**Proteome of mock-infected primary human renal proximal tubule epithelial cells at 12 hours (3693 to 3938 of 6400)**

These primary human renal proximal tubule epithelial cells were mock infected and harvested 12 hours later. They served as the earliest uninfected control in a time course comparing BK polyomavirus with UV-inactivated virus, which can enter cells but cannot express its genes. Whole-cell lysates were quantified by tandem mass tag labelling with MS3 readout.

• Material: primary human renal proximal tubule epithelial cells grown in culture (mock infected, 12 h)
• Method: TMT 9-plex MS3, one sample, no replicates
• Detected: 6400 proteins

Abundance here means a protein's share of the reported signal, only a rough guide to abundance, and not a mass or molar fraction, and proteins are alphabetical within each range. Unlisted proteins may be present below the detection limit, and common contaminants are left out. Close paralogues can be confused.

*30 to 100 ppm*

| gene | accession | protein |
| --- | --- | --- |
| ACSM3 | Q53FZ2 | Acyl-coenzyme A synthetase ACSM3, mitochondrial |
| ADI1 | Q9BV57 | Acireductone dioxygenase |
| AFG2A | Q8NB90 | ATPase family gene 2 protein homolog A |
| AGPAT5 | Q9NUQ2 | 1-acyl-sn-glycerol-3-phosphate acyltransferase epsilon |
| AGTPBP1 | Q9UPW5 | Cytosolic carboxypeptidase 1 |
| ALG9 | Q9H6U8 | Alpha-1,2-mannosyltransferase ALG9 |
| ANKZF1 | Q9H8Y5 | tRNA endonuclease ANKZF1 |
| AP5M1 | E7EQ45 | AP-5 complex subunit mu-1 |
| ARFGEF3 | Q5TH69 | Brefeldin A-inhibited guanine nucleotide-exchange protein 3 |
| ARHGEF11 | O15085 | Rho guanine nucleotide exchange factor 11 |
| ARID1B | Q8NFD5 | AT-rich interactive domain-containing protein 1B |
| ASCC2 | Q9H1I8 | Activating signal cointegrator 1 complex subunit 2 |
| ATF2 | P15336 | Cyclic AMP-dependent transcription factor ATF-2 |
| ATP11B | Q9Y2G3 | Phospholipid-transporting ATPase IF |
| ATXN3 | F5H211 | Ataxin-3 |
| BBX | Q8WY36 | HMG box transcription factor BBX |
| BOD1 | Q96IK1 | Biorientation of chromosomes in cell division protein 1 |
| C18orf32 | Q8TCD1 | UPF0729 protein C18orf32 |
| C1QBP | Q07021 | Complement component 1 Q subcomponent-binding protein, mitochondrial |
| CAPN5 | E7EV01 | Calpain-5 |
| CBLB | Q13191 | E3 ubiquitin-protein ligase CBL-B |
| CBX5 | P45973 | Chromobox protein homolog 5 |
| CDK16 | Q00536 | Cyclin-dependent kinase 16 |
| CDK17 | Q00537 | Cyclin-dependent kinase 17 |
| CDK4 | P11802 | Cyclin-dependent kinase 4 |
| CDK5 | Q00535 | Cyclin-dependent kinase 5 |
| CDK5RAP3 | Q96JB5 | CDK5 regulatory subunit-associated protein 3 |
| CDS2 | O95674 | Phosphatidate cytidylyltransferase 2 |
| CDYL | Q9Y232 | Chromodomain Y-like protein |
| CFDP1 | Q9UEE9 | Craniofacial development protein 1 |
| CHCHD6 | J3QTA6 | MICOS complex subunit MIC25 |
| CIAO2B | Q9Y3D0 | Cytosolic iron-sulfur assembly component 2B |
| CIC | I3L2J0 | Protein capicua homolog |
| CLUAP1 | J3KNW5 | Clusterin-associated protein 1 |
| CMTR1 | Q8N1G2 | Cap-specific mRNA (nucleoside-2'-O-)-methyltransferase 1 |
| COA6 | Q5JTJ3 | Cytochrome c oxidase assembly factor 6 homolog |
| COL12A1 | Q99715 | Collagen alpha-1(XII) chain |
| COPS7B | Q9H9Q2 | COP9 signalosome complex subunit 7b |
| CORO2B | Q9UQ03 | Coronin-2B |
| CPPED1 | Q9BRF8 | Serine/threonine-protein phosphatase CPPED1 |
| CREB1 | P16220 | Cyclic AMP-responsive element-binding protein 1 |
| CRIP1 | P50238 | Cysteine-rich protein 1 |
| CTBP1 | Q13363 | C-terminal-binding protein 1 |
| CTH | P32929 | Cystathionine gamma-lyase |
| CTPS2 | Q9NRF8 | CTP synthase 2 |
| CTSV | O60911 | Cathepsin L2 |
| CUEDC2 | Q9H467 | CUE domain-containing protein 2 |
| CXorf38 | Q8TB03 | Uncharacterized protein CXorf38 |
| CYP51A1 | Q16850 | Lanosterol 14-alpha demethylase |
| DCAKD | Q8WVC6 | Dephospho-CoA kinase domain-containing protein |
| DCP1B | Q8IZD4 | mRNA-decapping enzyme 1B |
| DDAH2 | O95865 | Putative hydrolase DDAH2 |
| DDRGK1 | Q96HY6 | DDRGK domain-containing protein 1 |
| DEGS1 | O15121 | Sphingolipid delta(4)-desaturase DES1 |
| DHPS | P49366 | Deoxyhypusine synthase |
| DUS3L | Q96G46 | tRNA-dihydrouridine(47) synthase [NAD(P)(+)]-like |
| ECD | O95905 | Protein ecdysoneless homolog |
| ECT2 | Q9H8V3 | Protein ECT2 |
| EIF4E2 | O60573 | Eukaryotic translation initiation factor 4E type 2 |
| EIF6 | P56537 | Eukaryotic translation initiation factor 6 |
| ELFN2 | Q5R3F8 | Protein phosphatase 1 regulatory subunit 29 |
| ELP4 | G5E9D4 | Elongator complex protein 4 |
| EMC2 | Q15006 | ER membrane protein complex subunit 2 |
| EMG1 | Q92979 | Ribosomal RNA small subunit methyltransferase NEP1 |
| EPHB1 | P54762 | Ephrin type-B receptor 1 |
| ERCC6L | Q2NKX8 | DNA excision repair protein ERCC-6-like |
| EVI5L | Q96CN4 | EVI5-like protein |
| EXOSC5 | Q9NQT4 | Exosome complex component RRP46 |
| FAM120B | F5GY05 | Constitutive coactivator of peroxisome proliferator-activated receptor gamma |
| FAM234A | Q9H0X4 | Protein FAM234A |
| FANCI | Q9NVI1 | Fanconi anemia group I protein |
| FAR1 | Q8WVX9 | Fatty acyl-CoA reductase 1 |
| FBXL18 | Q96ME1 | F-box/LRR-repeat protein 18 |
| FBXO22 | Q8NEZ5 | F-box only protein 22 |
| FCSK | Q8N0W3 | L-fucose kinase |
| FHIP2A | Q5W0V3 | FHF complex subunit HOOK interacting protein 2A |
| FILIP1L | Q4L180 | Filamin A-interacting protein 1-like |
| GALNT1 | Q10472 | Polypeptide N-acetylgalactosaminyltransferase 1 |
| GCFC2 | P16383 | Intron Large complex component GCFC2 |
| GEMIN8 | Q9NWZ8 | Gem-associated protein 8 |
| GET4 | Q7L5D6 | Golgi to ER traffic protein 4 homolog |
| GIPC1 | O14908 | PDZ domain-containing protein GIPC1 |
| GMPPA | Q96IJ6 | Mannose-1-phosphate guanylyltransferase regulatory subunit alpha |
| GNB1 | P62873 | Guanine nucleotide-binding protein G(I)/G(S)/G(T) subunit beta-1 |
| GNPTAB | Q3T906 | N-acetylglucosamine-1-phosphotransferase subunits alpha/beta |
| GNPTG | Q9UJJ9 | N-acetylglucosamine-1-phosphotransferase subunit gamma |
| GOLIM4 | O00461 | Golgi integral membrane protein 4 |
| GOSR1 | G5E9T8 | Golgi SNAP receptor complex member 1 |
| GOSR2 | E7EQ34 | Golgi SNAP receptor complex member 2 |
| GPC6 | Q9Y625 | Glypican-6 |
| GRWD1 | Q9BQ67 | Glutamate-rich WD repeat-containing protein 1 |
| GSDMD | G3V1A6 | Gasdermin-D |
| GXYLT1 | Q4G148 | Glucoside xylosyltransferase 1 |
| H1-4 | P10412 | Histone H1.4 |
| HMGB3 | O15347 | High mobility group protein B3 |
| HOGA1 | Q86XE5 | 4-hydroxy-2-oxoglutarate aldolase, mitochondrial |
| HOOK2 | Q96ED9 | Protein Hook homolog 2 |
| HRAS | P01112 | GTPase HRas |
| HSPA13 | P48723 | Heat shock 70 kDa protein 13 |
| HYPK | Q9NX55 | Huntingtin-interacting protein K |
| IGFBP5 | P24593 | Insulin-like growth factor-binding protein 5 |
| IGSF3 | O75054 | Immunoglobulin superfamily member 3 |
| INTS2 | Q9H0H0 | Integrator complex subunit 2 |
| KANK1 | Q14678 | KN motif and ankyrin repeat domain-containing protein 1 |
| KANK2 | Q63ZY3 | KN motif and ankyrin repeat domain-containing protein 2 |
| KATNA1 | O75449 | Katanin p60 ATPase-containing subunit A1 |
| KEAP1 | Q14145 | Kelch-like ECH-associated protein 1 |
| KIF4A | O95239 | Chromosome-associated kinesin KIF4A |
| KIFC1 | Q9BW19 | Kinesin-like protein KIFC1 |
| LCLAT1 | Q6UWP7 | Lysocardiolipin acyltransferase 1 |
| LLPH | Q9BRT6 | Protein LLP homolog |
| LRRC8D | Q7L1W4 | Volume-regulated anion channel subunit LRRC8D |
| LSM7 | Q9UK45 | U6 snRNA-associated Sm-like protein LSm7 |
| LZTS2 | Q9BRK4 | Leucine zipper putative tumor suppressor 2 |
| MED24 | F5GY88 | Mediator of RNA polymerase II transcription subunit 24 |
| METTL25 | Q8N6Q8 | Probable methyltransferase-like protein 25 |
| MRM3 | Q9HC36 | rRNA methyltransferase 3, mitochondrial |
| MRPL13 | Q9BYD1 | Large ribosomal subunit protein uL13m |
| MRPL22 | J3KQY1 | 39S ribosomal protein L22, mitochondrial |
| MRS2 | Q9HD23 | Magnesium transporter MRS2 homolog, mitochondrial |
| MRTFB | Q9ULH7 | Myocardin-related transcription factor B |
| MSH3 | P20585 | DNA mismatch repair protein Msh3 |
| MSI2 | Q96DH6 | RNA-binding protein Musashi homolog 2 |
| MT-CO2 | P00403 | Cytochrome c oxidase subunit 2 |
| MTA1 | Q13330 | Metastasis-associated protein MTA1 |
| MUL1 | Q969V5 | Mitochondrial ubiquitin ligase activator of NFKB 1 |
| NADK2 | Q4G0N4 | NAD kinase 2, mitochondrial |
| NCBP1 | Q09161 | Nuclear cap-binding protein subunit 1 |
| NCK2 | O43639 | Cytoplasmic protein NCK2 |
| NDRG3 | Q9UGV2 | Protein NDRG3 |
| NEU1 | Q99519 | Sialidase-1 |
| NKIRAS2 | Q9NYR9 | NF-kappa-B inhibitor-interacting Ras-like protein 2 |
| NKTR | P30414 | NK-tumor recognition protein |
| NME3 | Q13232 | Nucleoside diphosphate kinase 3 |
| NUDT15 | Q9NV35 | Nucleotide triphosphate diphosphatase NUDT15 |
| NUF2 | Q9BZD4 | Kinetochore protein Nuf2 |
| NUP188 | Q5SRE5 | Nucleoporin NUP188 |
| NUP37 | Q8NFH4 | Nucleoporin Nup37 |
| NUP43 | Q8NFH3 | Nucleoporin Nup43 |
| ODR4 | Q5SWX8 | Protein odr-4 homolog |
| OGFR | Q9NZT2 | Opioid growth factor receptor |
| OSMR | Q99650 | Oncostatin-M-specific receptor subunit beta |
| OSTF1 | Q92882 | Osteoclast-stimulating factor 1 |
| PAAF1 | F5H0C4 | Proteasomal ATPase-associated factor 1 |
| PAXX | Q9BUH6 | Protein PAXX |
| PEAK1 | Q9H792 | Inactive tyrosine-protein kinase PEAK1 |
| PHACTR4 | Q8IZ21 | Phosphatase and actin regulator 4 |
| PHKG2 | J3KNN3 | Phosphorylase b kinase gamma catalytic chain, liver/testis isoform |
| PIP4P1 | Q86T03 | Type 1 phosphatidylinositol 4,5-bisphosphate 4-phosphatase |
| PIP5K1C | O60331 | Phosphatidylinositol 4-phosphate 5-kinase type-1 gamma |
| PLEKHG1 | Q9ULL1 | Pleckstrin homology domain-containing family G member 1 |
| PNMA2 | Q9UL42 | Paraneoplastic antigen Ma2 |
| POLR2H | P52434 | DNA-directed RNA polymerases I, II, and III subunit RPABC3 |
| POLR3E | Q9NVU0 | DNA-directed RNA polymerase III subunit RPC5 |
| PPHLN1 | Q8NEY8 | Periphilin-1 |
| PPIL2 | Q13356 | RING-type E3 ubiquitin-protein ligase PPIL2 |
| PPIL3 | H7BZ14 | Peptidyl-prolyl cis-trans isomerase-like 3 |
| PPP1CA | P62136 | Serine/threonine-protein phosphatase PP1-alpha catalytic subunit |
| PPP4R2 | Q9NY27 | Serine/threonine-protein phosphatase 4 regulatory subunit 2 |
| PPP4R3A | Q6IN85 | Serine/threonine-protein phosphatase 4 regulatory subunit 3A |
| PSME3IP1 | Q9GZU8 | PSME3-interacting protein |
| PTDSS1 | P48651 | Phosphatidylserine synthase 1 |
| PTPRK | Q15262 | Receptor-type tyrosine-protein phosphatase kappa |
| RAB23 | Q9ULC3 | Ras-related protein Rab-23 |
| RAB31 | Q13636 | Ras-related protein Rab-31 |
| RABEP2 | Q9H5N1 | Rab GTPase-binding effector protein 2 |
| RALBP1 | Q15311 | RalA-binding protein 1 |
| RALGAPB | Q86X10 | Ral GTPase-activating protein subunit beta |
| RBP1 | P09455 | Retinol-binding protein 1 |
| RELL1 | Q8IUW5 | RELT-like protein 1 |
| RGS3 | P49796 | Regulator of G-protein signaling 3 |
| RHOF | Q9HBH0 | Rho-related GTP-binding protein RhoF |
| RIMOC1 | A6NDU8 | RAB7A-interacting MON1-CCZ1 complex subunit 1 |
| RNASEH2A | O75792 | Ribonuclease H2 subunit A |
| RNASEH2B | Q5TBB1 | Ribonuclease H2 subunit B |
| RNF167 | Q9H6Y7 | E3 ubiquitin-protein ligase RNF167 |
| RPE | Q96AT9 | Ribulose-phosphate 3-epimerase |
| RPTOR | Q8N122 | Regulatory-associated protein of mTOR |
| RRAGD | Q9NQL2 | Ras-related GTP-binding protein D |
| RTN3 | O95197 | Reticulon-3 |
| RUSF1 | Q96GQ5 | RUS family member 1 |
| SBF1 | O95248 | Myotubularin-related protein 5 |
| SCAMP3 | O14828 | Secretory carrier-associated membrane protein 3 |
| SCRN2 | J3QL71 | Secernin-2 |
| SDC1 | P18827 | Syndecan-1 |
| SEC61B | P60468 | Protein transport protein Sec61 subunit beta |
| SERPINI1 | Q99574 | Neuroserpin |
| SETD7 | Q8WTS6 | Histone-lysine N-methyltransferase SETD7 |
| SF3A3 | Q12874 | Splicing factor 3A subunit 3 |
| SFSWAP | Q12872 | Splicing factor, suppressor of white-apricot homolog |
| SIK2 | Q9H0K1 | Serine/threonine-protein kinase SIK2 |
| SLC30A1 | Q9Y6M5 | Proton-coupled zinc antiporter SLC30A1 |
| SLC33A1 | O00400 | Acetyl-coenzyme A transporter 1 |
| SLC35B2 | Q8TB61 | Adenosine 3'-phospho 5'-phosphosulfate transporter 1 |
| SLC38A9 | Q8NBW4 | Neutral amino acid transporter 9 |
| SLC3A1 | Q07837 | Amino acid transporter heavy chain SLC3A1 |
| SMAD2 | Q15796 | Mothers against decapentaplegic homolog 2 |
| SMARCAD1 | Q9H4L7 | SWI/SNF-related matrix-associated actin-dependent regulator of chromatin subfamily A containing DEAD/H box 1 |
| SMC6 | Q96SB8 | Structural maintenance of chromosomes protein 6 |
| SMG9 | Q9H0W8 | Nonsense-mediated mRNA decay factor SMG9 |
| SMYD5 | Q6GMV2 | Protein-lysine N-trimethyltransferase SMYD5 |
| SNRPC | P09234 | U1 small nuclear ribonucleoprotein C |
| SNX25 | Q9H3E2 | Sorting nexin-25 |
| SNX27 | Q96L92 | Sorting nexin-27 |
| SORBS3 | O60504 | Vinexin |
| SPTLC3 | Q9NUV7 | Serine palmitoyltransferase 3 |
| SRR | Q9GZT4 | Serine racemase |
| SRXN1 | Q9BYN0 | Sulfiredoxin-1 |
| SSU72 | Q9NP77 | RNA polymerase II subunit A C-terminal domain phosphatase SSU72 |
| STBD1 | O95210 | Starch-binding domain-containing protein 1 |
| TANGO6 | Q9C0B7 | Transport and Golgi organization protein 6 homolog |
| TARBP2 | Q15633 | RISC-loading complex subunit TARBP2 |
| TARS3 | A2RTX5 | Threonine--tRNA ligase 2, cytoplasmic |
| TBC1D22B | Q9NU19 | TBC1 domain family member 22B |
| TBC1D24 | Q9ULP9 | TBC1 domain family member 24 |
| TBC1D8B | Q0IIM8 | TBC1 domain family member 8B |
| TDRD3 | Q9H7E2 | Tudor domain-containing protein 3 |
| TDRKH | Q9Y2W6 | Tudor and KH domain-containing protein |
| TEC | P42680 | Tyrosine-protein kinase Tec |
| TERF2IP | Q9NYB0 | Telomeric repeat-binding factor 2-interacting protein 1 |
| TGFBR2 | P37173 | TGF-beta receptor type-2 |
| THTPA | Q9BU02 | Thiamine-triphosphatase |
| TIA1 | P31483 | Cytotoxic granule associated RNA binding protein TIA1 |
| TIMM50 | Q3ZCQ8 | Mitochondrial import inner membrane translocase subunit TIM50 |
| TIMM8A | O60220 | Mitochondrial import inner membrane translocase subunit Tim8 A |
| TOM1L2 | Q6ZVM7 | TOM1-like protein 2 |
| TOR4A | Q9NXH8 | Torsin-4A |
| TRAF2 | Q12933 | TNF receptor-associated factor 2 |
| TRIM24 | O15164 | Transcription intermediary factor 1-alpha |
| TRIM32 | Q13049 | E3 ubiquitin-protein ligase TRIM32 |
| TRMT61A | Q96FX7 | tRNA (adenine(58)-N(1))-methyltransferase catalytic subunit TRMT61A |
| TSPAN6 | O43657 | Tetraspanin-6 |
| TTC21B | Q7Z4L5 | Tetratricopeptide repeat protein 21B |
| TTC9 | Q92623 | Tetratricopeptide repeat protein 9A |
| TUT1 | F5H0R1 | Speckle targeted PIP5K1A-regulated poly(A) polymerase |
| UCC1 | A4D1W8 | Mammalian ependymin-related protein 1 |
| UNC84A | A4D2Q0 | Unc-84 homolog A (C. elegans) |
| URI1 | O94763 | Unconventional prefoldin RPB5 interactor 1 |
| UTP3 | Q9NQZ2 | Something about silencing protein 10 |
| VGF | O15240 | Neurosecretory protein VGF |
| VPS25 | Q9BRG1 | Vacuolar protein-sorting-associated protein 25 |
| VPS52 | Q8N1B4 | Vacuolar protein sorting-associated protein 52 homolog |
| WDR48 | Q8TAF3 | WD repeat-containing protein 48 |
| XRCC4 | Q13426 | DNA repair protein XRCC4 |
| ZDHHC17 | Q8IUH5 | Palmitoyltransferase ZDHHC17 |
| ZDHHC2 | Q9UIJ5 | Palmitoyltransferase ZDHHC2 |